**SAOUHSC_00875 (Pyr_redox_2 domain-containing protein), Staphylococcus aureus**

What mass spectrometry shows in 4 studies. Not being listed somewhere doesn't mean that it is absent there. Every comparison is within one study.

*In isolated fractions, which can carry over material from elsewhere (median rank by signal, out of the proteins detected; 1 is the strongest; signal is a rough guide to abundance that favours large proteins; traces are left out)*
  cultured cells, cell surface [rank 220 of 750 (1 study)]

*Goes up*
  ciprofloxacin-resistant Staphylococcus aureus (strain NCTC 8325 background); A549 cell infection environment vs TSB medium: 1.5× (n=3)
  Staphylococcus aureus USA300 JE2 strains grown in Mueller-Hinton broth; monensin-resistant mutant 1 vs susceptible parent strain: 1.8× (n=2)
  Staphylococcus aureus USA300 JE2 strains grown in Mueller-Hinton broth; monensin-resistant mutant 2 vs susceptible parent strain: 1.9× (n=2)
  Staphylococcus aureus USA300 JE2 strains grown in Mueller-Hinton broth; monensin-resistant mutant 3 vs susceptible parent strain: 1.4× (n=2)
  Staphylococcus aureus USA300 JE2 strains grown in Mueller-Hinton broth; monensin-resistant mutant 4 vs susceptible parent strain: 1.7× (n=2)

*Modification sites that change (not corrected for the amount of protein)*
  S318 phosphorylation (Q2FZW0): Staphylococcus aureus NCTC 8325 cells; acidic pH 5.5 vs pH 7.4, wild type: 4.1× higher (n=4)